== Escherichia coli zwf Glucose-6-phosphate 1-dehydrogenase ==

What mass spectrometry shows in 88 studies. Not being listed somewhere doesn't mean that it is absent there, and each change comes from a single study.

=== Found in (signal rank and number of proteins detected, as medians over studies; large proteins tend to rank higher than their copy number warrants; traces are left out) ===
- cultured cells (Escherichia coli with Escherichia virus T7) [no. 160 of 2700 (1 study)]
- adhered cells [no. 180 of 1000 (1 study)]
- cultured cells (Escherichia coli with Piromyces finnis) [no. 260 of 1600 (1 study)]
- cultured cells [no. 270 of 1600 (72 studies, middle half 190 to 360)]
- cultured cells (Escherichia coli with Eggerthella lenta) [no. 250 of 1300 (1 study)]
- bdelloplasts (Escherichia coli with Bdellovibrio bacteriovorus) [no. 200 of 670 (1 study)]
- biofilm [no. 350 of 2100 (2 studies, 270 to 420)]
- cultured cells (Escherichia coli with Escherichia phage hildybeyeler) [no. 500 of 2400 (1 study)]
- SNU-C5 cells (Homo sapiens with Escherichia coli) [no. 3900 of 9100 (1 study)]

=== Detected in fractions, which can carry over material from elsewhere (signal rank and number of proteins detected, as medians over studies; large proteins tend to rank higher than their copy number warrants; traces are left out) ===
- cultured cells, protein aggregates [no. 170 of 2400 (1 study)]
- cultured cells, membrane vesicles [no. 150 of 1500 (1 study)]
- cultured cells, membrane vesicles, gradient fraction 8 [no. 180 of 2000 (1 study)]
- cultured cells, membrane vesicles, gradient fraction 10 [no. 150 of 1100 (1 study)]
- cultured cells, soluble high molecular weight fraction [no. 200 of 1800 (1 study)]
- cultured cells, membrane vesicles, gradient fraction 7 [no. 260 of 2000 (1 study)]
- culture medium (Escherichia phage lambda with Escherichia coli) [no. 230 of 1500 (1 study)]
- cultured cells, OOPS interphase [no. 190 of 1100 (1 study)]
- cultured cells, soluble fraction [no. 290 of 2100 (1 study)]
- cultured cells, membranes [no. 300 of 2000 (1 study)]
- cultured cells, membrane vesicles, gradient fraction 11 [no. 290 of 1900 (1 study)]
- cultured cells, Tris-soluble fraction [no. 210 of 830 (1 study)]
- cultured cells, membrane vesicles, gradient fraction 6 [no. 360 of 2000 (1 study)]
- cultured cells, insoluble fraction [no. 410 of 1900 (3 studies, 190 to 530)]
- cultured cells, 20S particles [no. 340 of 1100 (1 study)]
- cultured cells, membrane vesicles, gradient fraction 5 [no. 480 of 2000 (1 study)]
- cultured cells, membrane vesicles, gradient fraction 4 [no. 540 of 2000 (1 study)]

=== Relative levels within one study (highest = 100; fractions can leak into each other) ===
- fractions of cultured cells: membrane vesicles, gradient fraction 8 100, membrane vesicles 95, membrane vesicles, gradient fraction 7 76, membrane vesicles, gradient fraction 10 75, down to membrane vesicles, gradient fraction 3 34
- fractions of cultured cells: Tris-soluble fraction 100

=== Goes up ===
- nitroxoline-resistant mutant M1 vs wild type, in Escherichia coli ATCC 25922 grown to early stationary phase in Mueller-Hinton broth: 2.1x (n=4)
- nitroxoline-resistant mutant M10 vs wild type, in Escherichia coli ATCC 25922 grown to early stationary phase in Mueller-Hinton broth: 2.2x (n=4)
- evolved K4Me1 vs K4e parental strain, during mevalonate production, in engineered formatotrophic Escherichia coli K4 strains carrying the mevalonate pathway plasmid: 1.6x (n=4)
- EPEC-0 infection (2 h) vs uninfected, in human SNU-C5 colorectal cancer cells: 4x (n=2)
- EPEC-1 infection (2 h) vs uninfected, in human SNU-C5 colorectal cancer cells: 18x (n=2)
- EPEC-2 infection (2 h) vs uninfected, in human SNU-C5 colorectal cancer cells: 15x (n=2)
- EPEC-1 TirAA infection (2 h) vs uninfected, in human SNU-C5 colorectal cancer cells: 22x (n=2)

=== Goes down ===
- early stationary phase vs exponential phase, in OOPS interphase (protein-RNA adducts) from UV-cross-linked Escherichia coli K-12 DH5α cells grown in M9LB medium: 1.4x (n=3)
- 5x rnpA49 amplification vs rnpA49 parent, both at 30 C, in Escherichia coli K-12 MG1655 cultures: 1.3x (n=2)
- 5x rnpA49 amplification vs rnpA49 parent, both at 40 C, in Escherichia coli K-12 MG1655 cultures: 1.4x (n=2)
- 0.95 mM glyphosate from start (chronic) vs vehicle control, in Escherichia coli K-12 MG1655 cultures in minimal medium: 1.7x (n=3)

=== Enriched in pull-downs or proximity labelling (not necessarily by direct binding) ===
- probe A-PM-P2 50 µM vs DMSO, in probe-labelled Escherichia coli K-12 cells, avidin pull-down: 4.3x (n=4)
- PL5 probe enrichment vs DMSO, in probe-labelled proteins enriched from live Escherichia coli K12 ΔpdxJ cells: 2.4x (n=3)
- PL10 probe enrichment vs DMSO, in probe-labelled proteins enriched from live Escherichia coli K12 ΔpdxJ cells: 2.9x (n=3)

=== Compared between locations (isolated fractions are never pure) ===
- outer membrane vesicles vs parent whole bacteria, in Escherichia coli cultured cells: 2.4x lower (n=3)